# Staphylococcus aureus asp23, Alkaline shock protein 23

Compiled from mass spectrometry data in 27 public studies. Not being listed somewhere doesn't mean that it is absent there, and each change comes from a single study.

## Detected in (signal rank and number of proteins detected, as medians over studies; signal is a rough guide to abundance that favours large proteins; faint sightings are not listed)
- cultured cells  rank 16 of 1300 (21 studies, middle half 9 to 52)

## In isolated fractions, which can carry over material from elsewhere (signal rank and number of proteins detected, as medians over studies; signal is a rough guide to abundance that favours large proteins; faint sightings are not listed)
- cultured cells, cytoplasm  rank 13 of 730 (1 study)
- cultured cells, cell surface  rank 20 of 540 (2 studies, 13 to 26)
- cultured cells, insoluble fraction  rank 60 of 600 (1 study)
- cultured cells, culture medium  rank 120 of 590 (3 studies, 69 to 200)

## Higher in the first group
- sorafenib-resistant isolate (2nd) vs wild type [Staphylococcus aureus NCTC 8325 cells grown in B medium]: 1.8× (n=4)
- 16 h vs 3 h of growth [cells of Staphylococcus aureus USA300 LAC grown in TSB]: 2.9× (n=4)
- 16 h vs 3 h of growth [secreted proteins from Staphylococcus aureus USA300 LAC cultures grown in TSB]: 3.1× (n=4)

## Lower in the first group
- host-adapted isolate vs initial isolate [surface-shaved proteins of bovine mastitis Staphylococcus aureus isolates grown in iron-depleted RPMI under oxygen limitation]: 12× (n=3)
- A549 cell infection environment vs TSB medium [ciprofloxacin-resistant Staphylococcus aureus (strain NCTC 8325 background)]: 2× (n=3)
- A549 cell infection environment vs TSB medium [ciprofloxacin-sensitive Staphylococcus aureus (strain NCTC 8325 background)]: 2.7× (n=3)
- ciprofloxacin-resistant vs ciprofloxacin-sensitive strain, both in TSB medium [ciprofloxacin-resistant Staphylococcus aureus (strain NCTC 8325 background) vs ciprofloxacin-sensitive Staphylococcus aureus (strain NCTC 8325 background)]: 3.1× (n=3)
- monensin-resistant mutant 1 vs susceptible parent strain [Staphylococcus aureus USA300 JE2 strains grown in Mueller-Hinton broth]: 1.8× (n=2)
- monensin-resistant mutant 2 vs susceptible parent strain [Staphylococcus aureus USA300 JE2 strains grown in Mueller-Hinton broth]: 16× (n=2)
- monensin-resistant mutant 3 vs susceptible parent strain [Staphylococcus aureus USA300 JE2 strains grown in Mueller-Hinton broth]: 1.5× (n=2)
- monensin-resistant mutant 4 vs susceptible parent strain [Staphylococcus aureus USA300 JE2 strains grown in Mueller-Hinton broth]: 19× (n=2)
- 3.13 µM I16 vs DMSO, exponential phase [Staphylococcus aureus NCTC 8325 cultures in exponential growth phase]: 1.8× (n=3)
- 3.13 µM I16 vs DMSO, stationary phase [Staphylococcus aureus NCTC 8325 cultures in stationary growth phase]: 2.6× (n=3)
- 6 µM L15 (5 h) vs DMSO [Staphylococcus aureus USA300 Lac (JE2) cells]: 2.1× (n=4)
- cefazolin (16 µg/mL) vs untreated [Staphylococcus aureus USA300 JE2 cultures in BHI broth]: 1.8× (n=3)
- growth in milk vs growth on BHI [Staphylococcus aureus JE2 (MRSA) cultures grown on agar]: 3.3× (n=5)
- growth in milk vs growth on bovine serum [Staphylococcus aureus JE2 (MRSA) cultures grown on agar]: 2.3× (n=5)

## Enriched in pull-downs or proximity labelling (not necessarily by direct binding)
- ABP2 probe (5 uM) vs DMSO [activity-based probe pull-downs from Staphylococcus aureus cells]: 2.1× (n=3)
- ABP3 probe (5 uM) vs DMSO [activity-based probe pull-downs from Staphylococcus aureus cells]: 2.1× (n=3)
- 6 µM L15 probe vs DMSO [Staphylococcus aureus USA300 Lac (JE2) cells, UV-irradiated, biotin-clicked and streptavidin-enriched]: 2.4× (n=4)

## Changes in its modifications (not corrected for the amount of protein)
- S110 phosphorylation (Q2FW66): stp deletion vs wild type, both at pH 5.5 [Staphylococcus aureus NCTC 8325 cells]: 2.2× lower (n=4)
- S110 phosphorylation (Q2FW66): acidic pH 5.5 vs pH 7.4, wild type [Staphylococcus aureus NCTC 8325 cells]: 1.5× lower (n=4)
- S45 phosphorylation (Q2FW66): acidic pH 5.5 vs pH 7.4, wild type [Staphylococcus aureus NCTC 8325 cells]: 2.3× lower (n=4)
- T16 phosphorylation (Q2FW66): stp deletion vs wild type [Staphylococcus aureus cultures exposed to acidic DMEM]: 4.1× higher (n=4)
- T16 phosphorylation (Q2FW66): stp deletion vs wild type, both at pH 5.5 [Staphylococcus aureus NCTC 8325 cells]: 4.9× higher (n=4)
- T16 phosphorylation (Q2FW66): acidic pH 5.5 vs pH 7.4, wild type [Staphylococcus aureus NCTC 8325 cells]: 1.7× higher (n=4)
- T43 phosphorylation (Q2FW66): stp deletion vs wild type [Staphylococcus aureus cultures exposed to acidic DMEM]: 7.3× higher (n=4)
- T43 phosphorylation (Q2FW66): stp deletion vs wild type, both at pH 5.5 [Staphylococcus aureus NCTC 8325 cells]: 5.5× higher (n=4)
- Y12 phosphorylation (Q2FW66): stp deletion vs wild type [Staphylococcus aureus cultures exposed to acidic DMEM]: 3.5× lower (n=4)